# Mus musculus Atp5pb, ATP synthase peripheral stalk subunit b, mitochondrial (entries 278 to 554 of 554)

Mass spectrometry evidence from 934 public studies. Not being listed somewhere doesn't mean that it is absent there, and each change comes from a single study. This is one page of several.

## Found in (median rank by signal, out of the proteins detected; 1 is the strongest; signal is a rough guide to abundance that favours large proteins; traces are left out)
- skin fibroblasts | no. 800 of 5400 (1 study)
- somites | no. 950 of 7500 (1 study)
- T cells | no. 790 of 5100 (4 studies, 580 to 950)
- pre-B cells | no. 610 of 3000 (2 studies, 600 to 610)
- colon secretory progenitor cells | no. 370 of 1100 (1 study)
- small mesenteric artery | no. 370 of 1100 (1 study)
- round spermatids | no. 890 of 6100 (2 studies, 620 to 1200)
- embryo head | no. 990 of 7400 (1 study)
- immortalized bone marrow-derived macrophages | no. 760 of 4400 (5 studies, 380 to 1100)
- anterior presomitic mesoderm | no. 1000 of 7500 (1 study)
- RAW264.7 cells | no. 810 of 4900 (5 studies, 450 to 960)
- cecal submucosal edema | no. 530 of 2100 (1 study)
- morula | no. 580 of 2400 (4 studies, 360 to 610)
- bone marrow neutrophils | no. 750 of 4000 (3 studies, 500 to 790)
- cornea | no. 370 of 1000 (2 studies)
- MPC3 cells | no. 600 of 2500 (1 study)
- CGR8 cells | no. 960 of 6000 (1 study)
- rod photoreceptors | no. 400 of 1100 (1 study)
- cortical neurons (Mus musculus with West Nile virus) | no. 870 of 4800 (1 study)
- cornea (Mus musculus with Homo sapiens) | no. 360 of 830 (1 study)
- kidney medullary cells | no. 830 of 4200 (1 study)
- CT26 cells | no. 590 of 2100 (1 study)
- activated splenocytes | no. 910 of 5000 (1 study)
- kidney abscess (Mus musculus with Staphylococcus aureus) | no. 590 of 2100 (1 study)
- splenic CD4+ T cells | no. 550 of 1700 (1 study)
- cerebral microvessels | no. 650 of 2300 (1 study)
- lung tumor-derived cells | no. 580 of 1800 (1 study)
- blood myeloid cells | no. 1100 of 6000 (1 study)
- 8-cell embryo | no. 600 of 1900 (4 studies, 400 to 1000)
- middle cerebral artery | no. 460 of 1100 (1 study)
- posterior presomitic mesoderm | no. 1200 of 7400 (1 study)
- hepatocellular carcinoma tumor | no. 470 of 1100 (1 study)
- femur | no. 1100 of 6200 (1 study)
- lung neutrophils | no. 910 of 4000 (2 studies, 840 to 970)
- pancreatic cancer organoids | no. 1000 of 5100 (1 study)
- colon tuft cells | no. 420 of 830 (1 study)
- lung fibroblasts | no. 1200 of 7100 (1 study)
- 4-cell embryo | no. 690 of 2000 (3 studies, 390 to 970)
- lung adenocarcinoma cells | no. 1100 of 5500 (1 study)
- NCU10K cells | no. 980 of 3600 (1 study)
- pericytes | no. 1200 of 5000 (1 study)
- gonadal white adipose tissue | no. 530 of 1000 (1 study)
- 2-cell embryo | no. 720 of 1800 (2 studies, 360 to 1100)
- mast cells | no. 1400 of 6600 (1 study)
- full-grown oocytes | no. 990 of 3200 (2 studies, 520 to 1500)
- preMegE bone marrow progenitors | no. 1100 of 4200 (1 study)
- skeletal muscle endothelial cells | no. 500 of 810 (1 study)
- naive CD4+ T cells | no. 1100 of 3500 (4 studies, 460 to 3000)
- iKras PDAC cells | no. 1400 of 5100 (1 study)
- pluripotent stem cells | no. 1600 of 7000 (1 study)
- preCFU-E bone marrow progenitors | no. 1300 of 4400 (1 study)
- neocortex | no. 1400 of 5100 (1 study)
- cortical astrocytes | no. 670 of 1200 (1 study)
- 1-cell embryo | no. 870 of 2000 (2 studies, 370 to 1400)
- LSK hematopoietic stem and progenitor cells | no. 770 of 1500 (1 study)
- type II pneumocytes | no. 790 of 1600 (1 study)
- muscle satellite cells | no. 1000 of 2700 (1 study)
- TtT/GF cells | no. 920 of 2000 (1 study)
- pancreatic ductal adenocarcinoma xenograft (Homo sapiens with Mus musculus) | no. 1100 of 2800 (1 study)
- dorsal root ganglion macrophages | no. 960 of 1900 (1 study)
- midbrain | no. 1600 of 5100 (1 study)
- spleen T cells | no. 1300 of 3300 (1 study)
- lineage-negative bone marrow cells | no. 1500 of 4000 (1 study)
- E0771 cells | no. 1900 of 6000 (1 study)
- saliva | no. 1300 of 2700 (1 study)
- cochlea | no. 940 of 1500 (1 study)
- podocytes | no. 2000 of 5500 (2 studies, 400 to 3600)
- 3T3-L1 adipocytes | no. 1500 of 3000 (1 study)
- synovial fluid | no. 1300 of 2000 (1 study)
- mammary xenograft tumor (Homo sapiens with Mus musculus) | no. 3100 of 8100 (1 study)
- activated CD4+ T cells | no. 2500 of 4600 (2 studies, 2400 to 2600)

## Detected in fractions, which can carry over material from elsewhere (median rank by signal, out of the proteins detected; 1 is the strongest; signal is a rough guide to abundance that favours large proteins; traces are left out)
- heart, membranes | no. 25 of 3800 (2 studies, 8 to 42)
- heart, integral membranes | no. 14 of 1100 (1 study)
- heart, decellularized extracellular matrix | no. 33 of 2600 (1 study)
- prefrontal cortex, synaptic membranes | no. 36 of 3100 (1 study)
- brown adipocytes, mitochondria | no. 40 of 3200 (1 study)
- striatum, synaptic membranes | no. 40 of 2700 (2 studies, 28 to 53)
- cerebellum, synaptic membranes | no. 46 of 3000 (1 study)
- kidney, integral membranes | no. 38 of 1700 (1 study)
- spleen, integral membranes | no. 44 of 2200 (1 study)
- brain microvessels, microvascular fragments | no. 100 of 9100 (1 study)
- brain, mitochondria | no. 57 of 2400 (3 studies, 9 to 110)
- inferior colliculus, synaptosome-enriched P2 fraction | no. 82 of 4700 (1 study)
- synaptosomes | no. 60 of 2300 (2 studies, 52 to 69)
- skeletal muscle, integral membranes | no. 42 of 1100 (1 study)
- cerebral cortex, synaptosomes | no. 110 of 6400 (2 studies, 99 to 130)
- striatum, synaptosomes | no. 96 of 4300 (2 studies, 86 to 110)
- skeletal muscle, mitochondria | no. 27 of 340 (3 studies, 21 to 35)
- hippocampus, synaptic membranes | no. 82 of 2900 (1 study)
- heart, mitochondria | no. 46 of 890 (14 studies, middle half 31 to 57)
- hippocampus, P2 membrane fraction | no. 85 of 2900 (1 study)
- intestine, integral membranes | no. 71 of 1900 (1 study)
- kidney, mitochondria | no. 56 of 1100 (2 studies, 47 to 64)
- kidney, extracted fraction | no. 80 of 2300 (1 study)
- retina, membranes | no. 86 of 2600 (2 studies, 83 to 89)
- bone marrow, membranes | no. 160 of 8500 (1 study)
- striatum, synaptic mitochondria | no. 57 of 1000 (1 study)
- heart left ventricle, soluble fraction | no. 120 of 3800 (1 study)
- hippocampus, synaptosomes | no. 120 of 3900 (6 studies, 58 to 240)
- brain, membranes | no. 120 of 3900 (3 studies, 95 to 150)
- forebrain, integral membranes | no. 91 of 1900 (1 study)
- cerebral cortex, synaptic membranes | no. 70 of 1100 (1 study)
- intestinal organoids, mitochondria | no. 110 of 2700 (1 study)
- skeletal muscle, soluble fraction | no. 120 of 3100 (1 study)
- brain and spinal cord, myelin | no. 150 of 4400 (1 study)
- cortical neuron soma, soma | no. 170 of 5800 (1 study)
- liver, membranes | no. 140 of 3500 (1 study)
- GT1-7 cells, mitochondria | no. 140 of 3400 (1 study)
- striatum synaptosomes, synaptosomes | no. 120 of 2500 (1 study)
- skeletal muscle, insoluble fraction | no. 100 of 1800 (1 study)
- small intestinal epithelial cells, membranes | no. 190 of 6400 (1 study)
- liver, cytoplasm | no. 210 of 6600 (1 study)
- GT1-7 cells, light organelle pellet | no. 150 of 3500 (1 study)
- retina photoreceptor segments, photoreceptor segments | no. 140 of 3000 (1 study)
- liver, mitochondria | no. 110 of 1600 (9 studies, middle half 79 to 180)
- cerebellar neurons, axons | no. 96 of 1100 (1 study)
- neocortex, 80S ribosomes | no. 140 of 2200 (1 study)
- frontal cortex, synaptosomes | no. 160 of 3000 (1 study)
- brain, synaptosomes | no. 120 of 1800 (1 study)
- cerebral cortex, synaptoneurosomes | no. 220 of 5500 (2 studies, 150 to 300)
- lung, integral membranes | no. 150 of 2200 (1 study)
- brain, synaptic vesicles | no. 180 of 3100 (1 study)
- urinary bladder, integral membranes | no. 140 of 1800 (1 study)
- hepatic stellate cells, membranes | no. 210 of 3900 (1 study)
- gastrocnemius muscle, soluble fraction | no. 220 of 4300 (1 study)
- primary hepatocytes, insoluble fraction | no. 160 of 2200 (1 study)
- embryonic stem cells, nuclear extract | no. 210 of 3800 (1 study)
- spinal cord, insoluble fraction | no. 210 of 3800 (1 study)
- striatum, crude synaptosomes | no. 100 of 830 (1 study)
- testis, extracellular vesicles | no. 81 of 500 (1 study)
- brain, myelin | no. 110 of 840 (4 studies, 76 to 220)
- kidney tubular epithelial cells, mitochondria | no. 140 of 1400 (1 study)
- skeletal muscle, myofibrillar fraction | no. 130 of 1100 (1 study)
- brain, synaptoneurosomes | no. 260 of 4300 (1 study)
- stem cells, chromatin | no. 270 of 4300 (1 study)
- sciatic nerve, myelin | no. 140 of 1000 (1 study)
- primary myoblasts, cytoplasm | no. 280 of 3800 (1 study)
- mesothelial cells, membranes | no. 360 of 6000 (1 study)
- cortical neurons, axons | no. 160 of 1100 (1 study)
- neocortex, polysomes | no. 230 of 2000 (1 study)
- brain, extracellular vesicles | no. 180 of 1200 (2 studies, 160 to 200)
- tail tendon, soluble fraction | no. 270 of 2600 (1 study)
- brain, amyloid plaques | no. 140 of 610 (1 study)
- embryonic fibroblasts, membranes | no. 340 of 3700 (1 study)
- cerebral cortex, synaptic fraction | no. 240 of 1700 (1 study)
- hippocampus, FACS-sorted mossy fiber synaptosomes | no. 300 of 2400 (1 study)
- cortical neuron neurites, neurites | no. 410 of 4500 (1 study)
- adipocytes, extracellular vesicles | no. 250 of 1800 (1 study)
- pancreas, soluble fraction | no. 380 of 4000 (1 study)
- brown adipose tissue, mitochondria | no. 210 of 1100 (7 studies, 110 to 320)
- cerebral cortex, cytosol | no. 560 of 8200 (1 study)
- C2C12 cells, cytoplasm | no. 560 of 6900 (1 study)
- kidney, nuclear extract | no. 580 of 7200 (1 study)
- C2C12 cells, nucleus | no. 530 of 5800 (1 study)
- gonadal white adipocytes, culture medium | no. 660 of 6900 (1 study)
- brain, nucleus | no. 490 of 3100 (1 study)
- skeletal muscle, cytosol | no. 370 of 1500 (1 study)
- Neuro-2a cells, soluble fraction | no. 340 of 1300 (1 study)
- lung, extracellular vesicles | no. 510 of 2600 (1 study)
- embryonic stem cells, nucleus | no. 760 of 5400 (2 studies, 350 to 1200)
- RAW264.7 cells, phagosomes | no. 540 of 2800 (1 study)
- splenic dendritic cells, intracellular compartment | no. 390 of 1500 (1 study)
- MC3T3-E1 cells, matrix vesicles | no. 420 of 1600 (1 study)
- liver, nuclear extract | no. 840 of 6500 (1 study)
- lung, insoluble fraction | no. 500 of 2000 (1 study)
- lung, soluble fraction | no. 510 of 1900 (1 study)
- T-cell blasts, exosomes | no. 680 of 3100 (1 study)
- retina outer nuclear layer, outer nuclear layer | no. 690 of 3200 (1 study)
- bone marrow-derived dendritic cells, phagosomes | no. 600 of 2300 (1 study)
- bone marrow-derived macrophages, phagosomes | no. 630 of 2100 (1 study)
- lung, nuclear extract | no. 1200 of 7400 (1 study)
- hippocampus, cytosol | no. 1300 of 7800 (1 study)
- T-cell blasts, T-cell immunological synaptosomes | no. 870 of 3300 (1 study)
- embryonic stem cells, mitotic chromosomes | no. 880 of 3100 (1 study)
- small intestinal epithelial cells, cytosol | no. 1200 of 4900 (1 study)

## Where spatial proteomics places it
- mitochondrion | cortical neurons, liver, E14TG2a cells, RAW264.7 cells

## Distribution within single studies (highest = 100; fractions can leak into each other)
- heart mitochondria 100, liver mitochondria 41, kidney mitochondria 30, brown adipose tissue mitochondria 10
- right ventricle 100, left ventricle 78, left atrium 36, right atrium 33
- heart 100, cerebellum 58, kidney 56, skeletal muscle 49, down to lung 22
- kidney 100, lung 19, spleen 4, thymus 2
- heart 100, skeletal muscle 34, brain 30, kidney 24, down to spleen 5
- dorsal spinal cord 100, dorsal root ganglion 39, sciatic nerve 35, paw skin 15
- retina 100, cone photoreceptors 59, rod photoreceptors 19
- fractions of 4T1 cells: 2800 g pellet 100, blebbisomes 80, motile vesicles 73, large extracellular vesicles 18, down to small extracellular vesicles 1

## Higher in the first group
- PGN4.9 nanoadjuvant vs no nanoadjuvant, in IL-4-polarised macrophages [bone marrow-derived macrophages from C57BL/6 mice differentiated in culture with M-CSF]: 2.1× (n=3)
- 4 weeks vs 1 week of age [brain of C57BL/6J mice]: 2.4× (n=9)
- 12 weeks high-fat diet vs chow diet, in wild type [brown adipose tissue of mice]: 1.4× (n=4)
- Zbed6 knockout vs wild type [C2C12 mouse myoblast cells]: 1.8×
- CD3/CD28 activation for 24 h vs non-stimulated, empty vector [primary CD4+ T cells from mice transduced with an empty vector]: 1.6× (n=4)
- CD3/CD28 activation for 48 h vs non-stimulated, empty vector [primary CD4+ T cells from mice transduced with an empty vector]: 1.6× (n=4)
- CYLD-deficient vs wild-type, day 3 of reprogramming [mouse embryonic fibroblasts and early iPSC colonies during reprogramming with Yamanaka factors]: 1.5× (n=3)
- Lonp1 siRNA knockdown (48 h) vs non-targeting siRNA [immortalized mouse embryonic fibroblasts]: 1.9× (n=3)
- Clpp knockout plus Lonp1 knockdown vs control [immortalized mouse embryonic fibroblasts]: 2.2× (n=3)
- Lonp1 siRNA knockdown vs non-targeting siRNA, both in Clpp knockout cells [immortalized mouse embryonic fibroblasts]: 1.8× (n=3)
- day 4 neutrophils vs day 0 progenitors, control cells [neutrophils differentiated from mouse Hoxb8 cells for 4 days vs mouse Hoxb8 cell-derived progenitors, before differentiation]: 1.7× (n=3)
- 4 weeks vs 1 week of age [kidney of C57BL/6J mice]: 2.8× (n=10)
- AML1-ETO-driven vs MLL-AF9-driven leukemia [leukemia stem cell-enriched GFP+Kit+ bone marrow cells from mice transplanted with LSK cells transduced with an oncogene]: 1.5× (n=4)
- NPLC0393 vs no NPLC0393, both with CCl4 [liver of male C57BL/6 mice]: 2.4× (n=3)
- 4 weeks vs 1 week of age [liver of C57BL/6J mice]: 1.6× (n=10)
- E15.5 vs E14 [neocortex lysate of CD-1 mice]: 1.7× (n=3)
- 24 h 2D culture of primary hepatocytes vs whole liver [primary hepatocytes isolated from liver of adult male C57BL/6NTac mice and 2D-cultured vs liver of adult male C57BL/6NTac mice]: 2.9× (n=8)
- Ube2h conditional knockout (Vav1-Cre) vs wild type [sorted blood reticulocytes of mice]: 1.4× (n=3)
- cold (5 °C) vs thermoneutral (30 °C), 3 weeks [subcutaneous white adipose tissue of male C57BL/6J mice]: 1.6× (n=5)

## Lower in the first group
- Lactobacillus reuteri lysate vs untreated, day 8 of differentiation [3T3-L1 adipocytes differentiated in culture]: 1.9× (n=4)
- obese vs lean mice, ultracentrifugation-isolated AdEVs [adipocyte-derived extracellular vesicles from epididymal white adipose tissue of male C57BL/6J mice, isolated by ultracentrifugation]: 1.6× (n=4)
- TLR9 ligand added vs none, in wild-type B cells stimulated with anti-IgM and anti-CD40 [splenic CD23+ B cells from mice, purified and stimulated in vitro]: 1.3× (n=4)
- TLR9 ligand added vs none, in Rock1 knockout B cells stimulated with anti-IgM and anti-CD40 [splenic CD23+ B cells from mice, purified and stimulated in vitro]: 1.4× (n=4)
- DSS colitis day 10 vs healthy [decellularized extracellular matrix of colon from mice]: 2.1× (n=5)
- DSS colitis day 80 vs healthy [decellularized extracellular matrix of colon from mice]: 1.8× (n=5)
- wild-type C. rodentium-attached cells (6 dpi) vs uninfected [EpCAM+ colonic epithelial cells sorted from distal colon of C57BL/6 mice]: 1.5× (n=3)
- CRM12 C. rodentium-attached cells (6 dpi) vs uninfected [EpCAM+ colonic epithelial cells sorted from distal colon of C57BL/6 mice]: 1.4× (n=3)
- Usp30 knockout vs wild type, IL-2 maintained [in vitro activated cytotoxic T lymphocytes from mouse, maintained in IL-2]: 3.6× (n=4)
- Usp30 knockout vs wild type, both restimulated with anti-CD3 for 4.5 h [in vitro activated cytotoxic T lymphocytes from mouse, maintained in IL-2]: 3.7× (n=4)
- Usp30 knockout vs wild type, both restimulated with anti-CD3 for 4.5 h plus cycloheximide [in vitro activated cytotoxic T lymphocytes from mouse, maintained in IL-2]: 3.1× (n=4)
- RAPIDASH eluate vs sucrose cushion pellet [ribosome-associated proteins enriched by RAPIDASH from mouse E14 embryonic stem cells vs ribosome-containing sucrose cushion pellet from mouse E14 embryonic stem cells]: 2.1× (n=3)
- 4 weeks high-fat diet then 4 weeks chow vs 8 weeks regular chow [epididymal visceral white adipose tissue of mice]: 3.4× (n=5)
- heterozygous Chchd10 mutant knock-in vs wild type [heart tissue of mice]: 2.9× (n=4)
- Lrpprc knockout vs control [Percoll-purified mitochondria from hearts of mice]: 1.5× (n=3)
- AAV wild-type Rbm20 vs PBS, in wild-type mice [hearts of mice]: 1.3× (n=4)
- Rbm20 P635L knock-in vs wild type [NP-40 soluble fraction of left ventricles of 14-17 week old mice]: 1.5× (n=6)
- Rbm20 R636Q knock-in vs wild type [NP-40 soluble fraction of left ventricles of 14-17 week old mice]: 1.8× (n=6)
- Lrrc58 siRNA B vs scramble siRNA [primary hepatocytes isolated from mouse liver, cultured]: 1.3× (n=5)
- Pam3CSK4 (100 ng/mL, 6 h) vs untreated [immortalized bone-marrow-derived macrophages from mice]: 1.5× (n=3)
- Pam3CSK4 priming then transfected Kdo2-lipid A vs untreated [immortalized bone-marrow-derived macrophages from mice]: 2.2× (n=3)
- Pam3CSK4 priming then transfected lipid IVa vs untreated [immortalized bone-marrow-derived macrophages from mice]: 1.8× (n=3)
- wild-type Citrobacter rodentium infection vs uninfected [intestinal epithelial cells isolated from the colon of mice]: 1.4× (n=2)
- unilateral ureteral obstruction vs sham operation [kidney of adult mice]: 3.6× (n=5)
- postnatal day 30 vs postnatal day 1, wild type [whole lenses of postnatal day 30 C57BL/6J mice vs whole lenses of postnatal day 1 C57BL/6J mice]: 1.4× (n=3)
- DEN-induced tumor vs nontumor tissue of DEN-treated mice [mitochondria isolated from liver of adult C3H/HeJ mice]: 1.7× (n=9)
- Apc/Smad4 intestinal cancer cachexia vs wild-type littermates, males [liver of C57BL/6N-background mice]: 1.4× (n=2)
- SEKI melanoma xenograft cachexia vs tumour-free controls, females [liver of BALB/c nude mice]: 1.4× (n=2)
- SEKI melanoma xenograft cachexia vs tumour-free controls, males [liver of BALB/c nude mice]: 1.3× (n=2)
- CCl4 vs olive oil control [liver of male C57BL/6 mice]: 1.4× (n=3)
- hepatocyte Tsc1 knockout with RagA GTP vs wild type [livers of adult female mice after 24 h fasting]: 1.4× (n=4)
- advanced NASH (fibrotic) vs normal [liver of mice]: 1.5× (n=8)
- hepatocyte-specific Atg7 knockout vs control [cytoplasmic fraction of livers from 3-month-old C57BL/6 mice]: 2.2×
- hepatocyte Atg7 knockout with p62 S351A vs control [cytoplasmic fraction of livers from 3-month-old C57BL/6 mice]: 2×
- IgE and IL-4 vs untreated [cultured primary mouse mast cells]: 1.6× (n=4)
- day 21 vs day 7 of osteogenic differentiation [matrix vesicles isolated from extracellular matrix of MC3T3-E1 mouse osteoblast cultures]: 1.8× (n=3)
- skin incision vs sham [skin of mice]: 1.7× (n=3)
- proximal tubule megalin deletion vs Cre-negative control, before cardiac arrest and CPR [24 h urine collections from adult LRP2(fl/fl);apoE-Cre mice]: 4.7× (n=2)

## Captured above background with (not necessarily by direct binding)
- TurboID-expressing cells vs untransduced cells, both with biotin and PBS [streptavidin pull-downs of biotinylated proteins from BV-2 mouse microglia expressing TurboID alone vs streptavidin pull-downs of biotinylated proteins from untransduced BV-2 mouse microglia]: 2.5× (n=3)
- Twinkle-APEX2 vs empty vector [APEX2 proximity-labelling streptavidin pull-downs from mouse C2C12 myoblasts]: 5.3× (n=3)
- Twinkle-K320E-APEX2 vs empty vector [APEX2 proximity-labelling streptavidin pull-downs from mouse C2C12 myoblasts]: 5.8× (n=3)
- FAM134B1/FAM134B2 complex pull-down vs uninduced control [BiCAP GFP-trap pull-downs of FAM134B1-Venus fragment complexes from C2C12 myotubes]: 2.4× (n=4)
- photocatalyst CAT-S labeling vs no-catalyst control [streptavidin pull-downs of mitochondrial proximity-labeled proteins from dissociated kidney cells of healthy C57BL/6 mice]: 2.9× (n=3)
- anti-CerS2 immunoprecipitation from wild-type vs CerS2-null liver [anti-CerS2 immunoprecipitates from liver of mice]: 5.2× (n=9)
- APEX2-CCNF biotinylation with biotin-phenol vs without biotin-phenol [streptavidin pull-downs from mouse N2a cells stably expressing myc-APEX2-CCNF]: 2× (n=3)
- SSBP1 antibody vs PABPC1 antibody [antibody-guided proximity-labeling pull-downs from mouse RAW264.7 macrophage cells]: 2.6× (n=3)
- 5' triphosphate ssRNA vs 5' hydroxyl ssRNA [nucleic acid affinity pull-downs from lysates of mouse RAW 264.7 macrophages]: 340× (n=4)
- B2 SINE 5' fragment RNA pull-down vs biotin-only pull-down [sciatic nerve axoplasm of mice, pulled down with biotinylated RNA]: 3× (n=3)
- B2 SINE 3' fragment RNA pull-down vs biotin-only pull-down [sciatic nerve axoplasm of mice, pulled down with biotinylated RNA]: 2.6× (n=3)
- FLAG knock-in pull-down vs control pull-down [anti-FLAG pull-downs from testis of adult mice]: quantified only in FLAG knock-in (n=2)

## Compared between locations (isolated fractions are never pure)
- big EVs vs small EVs [Mus musculus 4T1 cells]: quantified only in big EVs (n=3)
- MoVes vs small EVs [extracellular vesicles from mouse 4T1 breast cancer cells]: 100× higher (n=3)
- MoVes vs large EVs [extracellular vesicles from mouse 4T1 breast cancer cells]: 3.5× higher (n=3)
- MDVs vs parental mitochondria, PINK1 wild-type [Mus musculus brain]: 2.4× lower (n=3)
- isolated brain endothelial cells vs full brain tissue [Mus musculus]: 1.6× lower (n=4)
- dorsal spinal cord vs dorsal root ganglia [Mus musculus]: 2.6× higher (n=6)
- heart vs brown adipose tissue [Mus musculus mitochondria]: 9.3× higher (n=5)
- heart vs skeletal muscle [Mus musculus]: 2× higher (n=4)
- kidney vs brain [Mus musculus]: 1.3× higher (n=2)
- kidney vs liver, ZT4 [Mus musculus nuclear extract]: 1.6× higher (n=3)
- kidney vs liver, ZT7 [Mus musculus nuclear extract]: 2.2× higher (n=3)
- kidney vs liver, ZT10 [Mus musculus nuclear extract]: 2.2× higher (n=3)
- abscess vs cortex, 4 days post infection [Mus musculus]: 3× lower (n=3)
- left atrium vs left ventricle [heart tissue of mice]: 2.2× lower (n=3)
- liver vs heart [Mus musculus mitochondria]: 2.2× lower (n=5)
- lung vs kidney [Mus musculus]: 6.1× lower (n=3)
- lung vs liver, ZT7 [Mus musculus nuclear extract]: 1.6× higher (n=3)
- lung vs liver, ZT10 [Mus musculus nuclear extract]: 2.6× lower (n=3)
- sorted mast cells vs total peritoneal exudate cells [Mus musculus]: 1.6× higher (n=6)
- outer nuclear layer vs photoreceptor segments, in control mice [Mus musculus]: 6.6× lower (n=6)
- right atrium vs right ventricle [heart tissue of mice]: 3× lower (n=3)
- type IIx vs type IIb fibers [myosin-heavy-chain-immunolabeled, laser-microdissected skeletal muscle fibers from soleus and tibialis anterior of wild-type mice]: 1.5× higher (n=13)
- TIS vs parental cell lysate [Mus musculus T-cell blasts]: 2.6× lower (n=3)
- exosomes vs parental cell lysate [Mus musculus T-cell blasts]: 5× lower (n=3)